**Isoc2a – Isochorismatase domain-containing protein 2A, Mus musculus (entries 1 to 178 of 356)**

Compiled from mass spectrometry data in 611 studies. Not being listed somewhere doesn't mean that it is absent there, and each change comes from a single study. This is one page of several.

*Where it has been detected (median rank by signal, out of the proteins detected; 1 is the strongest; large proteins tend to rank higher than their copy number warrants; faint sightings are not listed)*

* sperm — no. 150 of 4200 (3 studies, 140 to 550)
* liver-recruited macrophages — no. 190 of 4600 (1 study)
* circle of Willis — no. 180 of 4000 (1 study)
* kidney cortex — no. 150 of 1700 (1 study)
* brain endothelial cells — no. 400 of 4900 (4 studies, 230 to 540)
* middle cerebral artery — no. 200 of 1100 (1 study)
* brown adipose tissue — no. 390 of 3800 (12 studies, middle half 300 to 510)
* heart infarct border zone — no. 370 of 2900 (1 study)
* kidney — no. 480 of 4600 (27 studies, middle half 270 to 1000)
* cardiomyocytes — no. 480 of 3400 (4 studies, 360 to 1600)
* pancreas — no. 720 of 7000 (3 studies, 660 to 2800)
* right ventricle — no. 630 of 4800 (4 studies, 440 to 1100)
* left ventricle — no. 650 of 4700 (6 studies, 280 to 1500)
* fetal liver HSPCs — no. 590 of 3800 (1 study)
* liver — no. 660 of 4600 (92 studies, middle half 450 to 970)
* gonadal white adipocytes — no. 900 of 7600 (1 study)
* soleus muscle — no. 680 of 4200 (5 studies, 300 to 1600)
* dentate gyrus — no. 720 of 4700 (1 study)
* alveolar macrophages — no. 680 of 4000 (1 study)
* hepatocytes — no. 730 of 3900 (5 studies, 160 to 1400)
* heart — no. 700 of 3400 (34 studies, middle half 460 to 1200)
* primary hepatocytes — no. 890 of 4900 (2 studies, 410 to 1400)
* skeletal muscle fibers — no. 570 of 1800 (1 study)
* right atrium — no. 980 of 5500 (2 studies, 620 to 1300)
* astrocytes — no. 1100 of 6800 (2 studies, 610 to 1600)
* left atrium — no. 1000 of 5300 (2 studies, 610 to 1400)
* pluripotent stem cells — no. 1200 of 7000 (1 study)
* macrophages — no. 1100 of 5500 (2 studies, 620 to 1600)
* stomach — no. 1400 of 8000 (2 studies, 930 to 1800)
* corpus callosum — no. 1100 of 5100 (2 studies, 830 to 1400)
* gonadal adipose tissue — no. 1200 of 6400 (1 study)
* Hoxb8-derived macrophages — no. 1100 of 5100 (2 studies, 1100 to 1200)
* testis — no. 1200 of 5500 (8 studies, middle half 1100 to 1900)
* reprogrammed hepatocytes — no. 990 of 3800 (1 study)
* small mesenteric artery — no. 550 of 1100 (1 study)
* spinal cord — no. 970 of 3400 (4 studies, 610 to 1300)
* intestinal epithelial cells — no. 1400 of 7300 (1 study)
* heart left ventricle — no. 910 of 2900 (7 studies, 280 to 2700)
* naive CD4+ T cells — no. 840 of 2300 (2 studies, 530 to 1200)
* proximal colon — no. 1400 of 5900 (1 study)
* kidney tubules — no. 1400 of 6100 (2 studies, 840 to 1900)
* lacrimal gland — no. 690 of 1500 (1 study)
* CGR8 cells — no. 1400 of 6000 (1 study)
* cerebellum — no. 1400 of 5500 (7 studies, 680 to 3600)
* subcutaneous white adipose tissue — no. 1500 of 6100 (3 studies, 850 to 1700)
* Y1 cells — no. 1100 of 3400 (1 study)
* rectus femoris muscle — no. 980 of 2700 (1 study)
* adipose tissue — no. 1500 of 6500 (1 study)
* skeletal muscle — no. 1200 of 3600 (13 studies, middle half 850 to 1200)
* activated B cells — no. 1700 of 7800 (2 studies, 930 to 2500)
* subcutaneous adipose tissue — no. 1500 of 6200 (2 studies, 1500 to 1600)
* spleen T cells — no. 1100 of 3300 (1 study)
* gastrocnemius muscle — no. 1200 of 3400 (4 studies, 640 to 1600)
* olfactory bulb — no. 1100 of 3200 (2 studies, 970 to 1300)
* glomeruli — no. 2000 of 9700 (1 study)
* aorta — no. 1300 of 4000 (4 studies, 460 to 2500)
* back skin — no. 1200 of 3600 (1 study)
* medial prefrontal cortex — no. 1000 of 2400 (1 study)
* cecum — no. 1300 of 4200 (1 study)
* MIN6 cells — no. 1900 of 8300 (1 study)
* embryonic cerebral cortex — no. 1600 of 6200 (2 studies, 1400 to 1900)
* thymus — no. 1900 of 7800 (3 studies, 1400 to 2000)
* retina — no. 1400 of 4500 (12 studies, middle half 1400 to 2200)
* cone photoreceptors — no. 720 of 1100 (1 study)
* small intestine — no. 1800 of 6900 (1 study)
* hippocampal neurons — no. 1900 of 7300 (2 studies, 1800 to 1900)
* splenic red pulp macrophages — no. 1800 of 6400 (1 study)
* preCFU-E bone marrow progenitors — no. 1500 of 4400 (1 study)
* cortex — no. 1400 of 4200 (3 studies, 1100 to 1700)
* ventral tegmental area — no. 1300 of 3200 (1 study)
* visceral adipose tissue — no. 1800 of 6400 (2 studies, 1200 to 2400)
* 3T3-L1 adipocytes — no. 1200 of 3000 (1 study)
* nucleus accumbens — no. 980 of 1900 (3 studies, 810 to 1300)
* lymph node fibroblastic reticular cells — no. 1200 of 2800 (1 study)
* thoracic aorta — no. 2100 of 7900 (1 study)
* epididymal white adipose tissue — no. 1600 of 4800 (5 studies, 670 to 2500)
* brain — no. 1700 of 5600 (37 studies, middle half 950 to 3000)
* ovary — no. 2000 of 6900 (2 studies, 1200 to 2700)
* hippocampus — no. 1600 of 4400 (32 studies, middle half 1000 to 2100)
* prefrontal cortex — no. 1900 of 6200 (3 studies, 1800 to 2900)
* spleen — no. 2100 of 7500 (9 studies, middle half 1400 to 2400)
* splenic CD4+ T cells — no. 980 of 1700 (1 study)
* urine — no. 1100 of 2000 (1 study)
* striatum — no. 1800 of 5700 (5 studies, 1000 to 4000)
* γδT17 cells — no. 1900 of 6100 (1 study)
* aortic root — no. 1200 of 2400 (1 study)
* distal colon — no. 1900 of 6000 (1 study)
* cortical GFP-negative cells — no. 1700 of 4700 (1 study)
* calvarial osteoblasts — no. 1700 of 4800 (1 study)
* preMegE bone marrow progenitors — no. 1700 of 4200 (1 study)
* forepaw — no. 1500 of 3500 (1 study)
* glomerulus — no. 1700 of 4200 (5 studies, 1200 to 2100)
* colon epithelial cells — no. 2000 of 5800 (4 studies, 960 to 3900)
* microglia — no. 2100 of 6100 (8 studies, middle half 1400 to 2700)
* hematopoietic progenitor cells — no. 2200 of 6600 (1 study)
* sublingual gland — no. 1700 of 3900 (1 study)
* submandibular gland — no. 1700 of 3900 (1 study)
* muscle — no. 1600 of 3500 (1 study)
* bone marrow — no. 2400 of 7600 (2 studies, 1700 to 3000)
* preosteoclasts — no. 2000 of 5600 (1 study)
* bone marrow-derived macrophages — no. 1800 of 4300 (10 studies, middle half 1300 to 3000)
* hypothalamus — no. 2200 of 6300 (5 studies, 1200 to 3400)
* Hoxb8 progenitor cells — no. 2000 of 4800 (1 study)
* AML cells — no. 2100 of 5600 (1 study)
* osteoclasts — no. 1700 of 3400 (1 study)
* bone marrow monocytes — no. 1800 of 4100 (1 study)
* pancreatic islets — no. 2200 of 5900 (3 studies, 1800 to 3400)
* Purkinje cells — no. 1500 of 2600 (1 study)
* round spermatids — no. 2300 of 6100 (2 studies, 370 to 4200)
* cortical cultures — no. 1900 of 4200 (1 study)
* bone marrow-derived macrophages (Mus musculus with Mycobacterium avium) — no. 1400 of 2100 (1 study)
* spinal cord macrophages — no. 2700 of 8400 (1 study)
* hippocampal CA pyramidal cell layer — no. 1800 of 3800 (1 study)
* AML12 cells — no. 1900 of 4100 (3 studies, 1700 to 3600)
* hematopoietic stem cells — no. 2100 of 5100 (2 studies, 910 to 3300)
* activated T cells — no. 1400 of 2300 (1 study)
* ileum — no. 2300 of 6100 (1 study)
* gastric epithelial cells — no. 2000 of 4400 (1 study)
* embryonic stem cells — no. 2100 of 5000 (21 studies, middle half 1300 to 2700)
* thalamus — no. 2800 of 8800 (1 study)
* triceps brachii muscle — no. 1300 of 2000 (1 study)
* lung — no. 2300 of 6000 (12 studies, middle half 2000 to 3200)
* dentate gyrus granule cell layer — no. 1800 of 3700 (1 study)
* Hoxb8-FL cells — no. 1600 of 2600 (1 study)
* tibialis anterior muscle — no. 1500 of 2400 (2 studies, 970 to 2000)
* skin fibroblasts — no. 2300 of 5400 (1 study)
* CD4+ T cells — no. 2500 of 6600 (8 studies, middle half 1300 to 3800)
* jejunum — no. 2300 of 5400 (3 studies, 2200 to 3000)
* lung fibroblasts — no. 2600 of 7100 (1 study)
* cortical neurons — no. 2400 of 6000 (3 studies, 1900 to 2600)
* lung tumor — no. 2400 of 5500 (1 study)
* spermatogonia — no. 2100 of 4600 (1 study)
* skin — no. 2300 of 5400 (2 studies, 1700 to 3000)
* KP-1 cells — no. 1900 of 3600 (1 study)
* hepatoma cells — no. 2900 of 8600 (1 study)
* kidney (Mus musculus with Mouse kidney parvovirus) — no. 1500 of 2100 (1 study)
* Hoxb8-derived neutrophils — no. 2000 of 3900 (1 study)
* cerebral cortex — no. 2300 of 5000 (9 studies, middle half 2100 to 2400)
* peritoneal macrophages — no. 2700 of 6800 (1 study)
* blood progenitor cells — no. 3000 of 8300 (1 study)
* forebrain — no. 2200 of 4700 (2 studies, 940 to 3500)
* cortical neurons (Mus musculus with West Nile virus) — no. 2300 of 4800 (1 study)
* immortalized macrophages — no. 2000 of 3400 (2 studies, 1100 to 2800)
* colon — no. 2100 of 3900 (5 studies, 1400 to 3900)
* dorsal root ganglion — no. 3000 of 7900 (3 studies, 2900 to 3800)
* sciatic nerve — no. 2700 of 6400 (5 studies, 1300 to 4000)
* intestine — no. 2600 of 6000 (4 studies, 680 to 2900)
* bEnd.3 cells — no. 2500 of 5300 (2 studies, 2200 to 2800)
* embryonic fibroblasts — no. 2800 of 6700 (11 studies, middle half 1700 to 3700)
* granulosa cells — no. 2000 of 3200 (1 study)
* blood myeloid cells — no. 2700 of 6000 (1 study)
* spleen B cells — no. 2600 of 5300 (1 study)
* MH22a cells — no. 2800 of 6300 (1 study)
* gastruloids — no. 2500 of 5000 (1 study)
* BV-2 cells — no. 3000 of 7100 (2 studies, 2100 to 3900)
* bone marrow inflammatory monocytes — no. 2900 of 6700 (1 study)
* bone marrow neutrophils — no. 2100 of 3400 (1 study)
* colon epithelium (Mus musculus with Citrobacter rodentium) — no. 2800 of 6300 (1 study)
* fibroblasts — no. 2900 of 6400 (2 studies, 1400 to 4400)
* GT1-7 cells — no. 2300 of 4200 (1 study)
* lung adenocarcinoma cells — no. 2700 of 5500 (1 study)
* embryo head — no. 3100 of 7400 (1 study)
* neural stem cells — no. 2900 of 6500 (2 studies, 2700 to 3200)
* bone marrow pro/pre-B cells — no. 2400 of 4200 (1 study)
* IMG microglial cells — no. 3200 of 7700 (2 studies, 3000 to 3500)
* KPK cells — no. 2200 of 3700 (1 study)
* T cells — no. 2900 of 6100 (3 studies, 1000 to 3300)
* lung neutrophils — no. 2300 of 3800 (1 study)
* diaphragm — no. 2900 of 6100 (1 study)
* peritoneal mast cells — no. 2600 of 4700 (1 study)
* intestinal crypts — no. 2400 of 4100 (1 study)
* cytotoxic T cells — no. 3100 of 6600 (5 studies, 2000 to 3700)
* immortalized bone marrow-derived macrophages — no. 2600 of 4600 (2 studies, 2100 to 3100)
* CD8+ T cells — no. 3100 of 6700 (11 studies, middle half 1900 to 3600)
* C2C12 myotubes — no. 2400 of 3800 (3 studies, 1500 to 4600)
* Th17 cells — no. 2600 of 4600 (2 studies, 1900 to 3300)
* BMA3.1A7 cells — no. 2900 of 5500 (1 study)
* primary myoblasts — no. 2800 of 5000 (2 studies, 2600 to 3100)